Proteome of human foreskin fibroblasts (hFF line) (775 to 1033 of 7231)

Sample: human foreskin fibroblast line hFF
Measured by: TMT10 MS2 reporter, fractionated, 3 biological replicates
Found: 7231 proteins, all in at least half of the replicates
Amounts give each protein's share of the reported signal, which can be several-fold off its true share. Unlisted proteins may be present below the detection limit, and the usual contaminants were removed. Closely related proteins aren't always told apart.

symbol	amount (%)
PRKAR2A	0.029
ATP6V1B2	0.029
ATP5F1B	0.029
MCM6	0.029
RPL13	0.029
ASL	0.029
AHCY	0.028
PRMT5	0.028
CD9	0.028
UAP1L1	0.028
CTPS1	0.028
MYDGF	0.028
PSMA6	0.028
SNX1	0.028
LIMS1	0.028
SERPINB8	0.028
IPO7	0.028
AHCYL1	0.028
LAMP2	0.028
SNX5	0.028
SULF1	0.028
HNRNPAB	0.028
RAB3GAP2	0.028
GOT2	0.028
BZW2	0.028
PDXDC1	0.028
ARHGAP35	0.028
SLC25A24	0.028
PSMD6	0.028
S100A13	0.028
GOPC	0.028
EFTUD2	0.028
SACS	0.028
EIF3I	0.028
CCDC93	0.028
EIF4H	0.028
PSME2	0.028
CLIP2	0.028
PHGDH	0.028
MTREX	0.028
FKBP7	0.028
IDH3A	0.028
MDN1	0.028
MT1G	0.028
MARS1	0.028
NASP	0.028
RAB10	0.028
RAB6A	0.028
MMP14	0.028
IMPDH2	0.028
PNN	0.028
RPL34	0.027
CALCOCO2	0.027
PSMA1	0.027
HSD17B4	0.027
USP15	0.027
SEC13	0.027
PPID	0.027
ARFGAP2	0.027
SART3	0.027
CALCOCO1	0.027
STMN1	0.027
RAB2A	0.027
WNK1	0.027
NAMPT	0.027
SCRN1	0.027
TWF2	0.027
STK10	0.027
DHX15	0.027
UGP2	0.027
H1-4	0.027
PSMC6	0.027
CPD	0.027
CIT	0.027
IARS2	0.027
EIF3L	0.027
SPARC	0.027
YWHAQ	0.027
TNPO1	0.027
DCN	0.027
SHMT2	0.027
XRN2	0.027
SDF4	0.027
TRIP12	0.027
NEMF	0.027
RPS19	0.027
EIF3D	0.027
DLD	0.027
NF2	0.027
TRIM25	0.027
NCAPD2	0.027
PLEKHO2	0.027
XRN1	0.027
FNDC3B	0.027
PPP1CA	0.026
BCLAF1	0.026
COPS2	0.026
C7orf25	0.026
CNOT1	0.026
PNPT1	0.026
SUPT6H	0.026
NAV1	0.026
MAD1L1	0.026
FXR1	0.026
MTA2	0.026
PARK7	0.026
PCK2	0.026
RRAS	0.026
SDHA	0.026
WDR44	0.026
EIF2S3/EIF2S3B	0.026
TUBB6	0.026
RTRAF	0.026
CCDC88A	0.026
SKIC3	0.026
LONP1	0.026
LUC7L2	0.026
NOP58	0.026
HCFC1	0.026
ANKRD17	0.026
SEC22B	0.026
ZC3H7B	0.026
RPL23A	0.026
NUP205	0.026
RPL24	0.026
RAB3B	0.026
NAT10	0.026
TJP2	0.026
MAP7D3	0.026
PRPF40A	0.026
ARHGEF7	0.026
PICALM	0.026
ADD1	0.026
CS	0.026
DNAJA2	0.026
ELMO2	0.026
LPP	0.026
AMPD2	0.026
SUGT1	0.026
AKAP13	0.026
SMARCC1	0.026
SCFD1	0.026
NDUFS1	0.026
PSMA4	0.026
SH3BP4	0.026
PTPN12	0.026
EPS15L1	0.026
ADIRF	0.025
CORO1B	0.025
FUBP1	0.025
FAM114A2	0.025
CRIM1	0.025
SOD1	0.025
PGM2	0.025
NBAS	0.025
CRTAP	0.025
RPS2	0.025
GREM1	0.025
CFL2	0.025
ERLEC1	0.025
PDS5A	0.025
EXOC2	0.025
SLTM	0.025
SRGAP1	0.025
CBR1	0.025
AHSA1	0.025
GPD2	0.025
ETFB	0.025
GBA1	0.025
PSMC3	0.025
EEF1B2	0.025
ZFR	0.025
USP8	0.025
NOP2	0.025
PCBP2	0.025
RAD23B	0.025
TMED10	0.025
HNRNPR	0.025
ATP6V1C1	0.025
CD63	0.025
AFDN	0.025
NAPG	0.025
CLINT1	0.025
RAB34	0.025
TFG	0.025
TMOD3	0.025
SEC63	0.025
BLVRA	0.024
HEXA	0.024
IKBKG	0.024
ALDH4A1	0.024
PHB2	0.024
RBM25	0.024
AIFM1	0.024
STAU1	0.024
TOM1	0.024
PFKL	0.024
SEC16A	0.024
UBA2	0.024
ALDH1B1	0.024
MTHFD1L	0.024
TBCA	0.024
NUP98	0.024
EDC4	0.024
DHX30	0.024
TIMM44	0.024
CUX1	0.024
GSTK1	0.024
ITGA3	0.024
RIF1	0.024
SH3BGRL3	0.024
THOC2	0.024
APMAP	0.024
RANBP1	0.024
ITGA6	0.024
PMM2	0.024
ACSL1	0.024
RRP12	0.024
PITPNB	0.024
CTSZ	0.024
NOLC1	0.024
ZNF638	0.024
RAB14	0.024
CAT	0.024
PFAS	0.024
SCRIB	0.024
CCAR2	0.024
HBS1L	0.024
FARSB	0.024
GOLGA5	0.024
CLUH	0.024
EIF3E	0.024
PSAP	0.024
AK3	0.024
NIT2	0.024
DPYSL3	0.024
BAG3	0.024
CTNNB1	0.024
ASS1	0.024
NUP133	0.024
PRDX6	0.024
DPP3	0.024
VAPA	0.024
ATXN10	0.024
TRIM28	0.024
PRKG1	0.024
RELA	0.024
CAP2	0.024
GEMIN5	0.024
RRM1	0.024
SF3A1	0.024
GBE1	0.024
PSMD11	0.024
NDUFS4	0.024
PSMD12	0.024
SYNE3	0.024
JCAD	0.024
HERC4	0.024
RRAS2	0.024